Spermatogenesis-associated protein 24 (SPATA24), Homo sapiens [Q86W54]

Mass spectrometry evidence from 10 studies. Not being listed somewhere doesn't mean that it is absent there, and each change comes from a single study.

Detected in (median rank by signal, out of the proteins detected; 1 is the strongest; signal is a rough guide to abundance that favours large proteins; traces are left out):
  sperm	no. 1600 of 4500 (4 studies, 1100 to 2500)
  MUTZ-3 cells	no. 2300 of 4200 (1 study)

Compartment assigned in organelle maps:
  centrosome	HEK293 cells
  cytosol, including cytoskeleton	NCI-H322 cells
  cytosol	HEK293 cells

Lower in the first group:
  day 3 of neuronal differentiation vs undifferentiated iPSCs [human KOLF2.1J iPSCs differentiated into neurons in culture]: quantified only in day 0 (n=5)

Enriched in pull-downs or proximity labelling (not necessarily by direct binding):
  PSMA4-miniTurbo pull-down vs miniTurbo-only control pull-down, both untreated [streptavidin pull-downs of biotinylated proteins from human HEK293 (Flp-In T-REx) cells expressing PSMA4-miniTurbo vs streptavidin pull-downs of biotinylated proteins from human HEK293 (Flp-In T-REx) cells expressing miniTurbo alone]: 2x (n=4)